Dihydrofolate reductase (DFR1) in Saccharomyces cerevisiae

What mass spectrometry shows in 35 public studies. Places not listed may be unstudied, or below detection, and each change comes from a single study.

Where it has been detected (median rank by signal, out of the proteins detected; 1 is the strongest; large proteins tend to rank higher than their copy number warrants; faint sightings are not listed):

cultured cells | #1900 of 3700 (31 studies, middle half 1500 to 2200)

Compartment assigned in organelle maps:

cytosol | yeast cells

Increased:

wild-type Saccharomyces cerevisiae cells grown in SCD medium; tunicamycin (4 h) vs untreated: 2.4× (n=4)
wild-type Saccharomyces cerevisiae cells grown in SCD medium; tunicamycin (4 h) vs untreated, in rpn4 deletion cells: 1.7× (n=4)
clarified lysate of Saccharomyces cerevisiae BY4742 cells from log-phase culture; desiccated and rehydrated soluble fraction vs total lysate: 1.8× (n=3)
whole-cell homogenate of Saccharomyces cerevisiae (strain SSY122) cells grown in SCD medium; 8 mM DTT (2 h) vs untreated: 1.9× (n=3)
whole-cell homogenate of Saccharomyces cerevisiae (strain SSY122) cells grown in SCD medium; 2 ug/ml tunicamycin (3 h) vs untreated: 3.6× (n=3)
haploid Saccharomyces cerevisiae cells grown in SCD medium; prior heat shock vs no heat shock, 1 h glucose starvation: 1.8× (n=4)

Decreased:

glucose-limited chemostat cultures of Saccharomyces cerevisiae CEN.PK113-7D; two-compartment scale-down system with glucose gradients vs single well-mixed chemostat: 1.6× (n=18)
Saccharomyces cerevisiae cells; UPF3 deletion vs wild type: 1.5× (n=4)
Saccharomyces cerevisiae cells; ethanol vs glucose as carbon source, wild type: 2× (n=4)
whole cells of Saccharomyces cerevisiae strain BY4741; oleate vs glucose as carbon source: 1.6× (n=4)
mitochondria isolated from Saccharomyces cerevisiae YPH499 cells; Sam37 S194E,S199E,T201E phosphomimetic mutant vs wild type, both at 37 °C: 1.7× (n=4)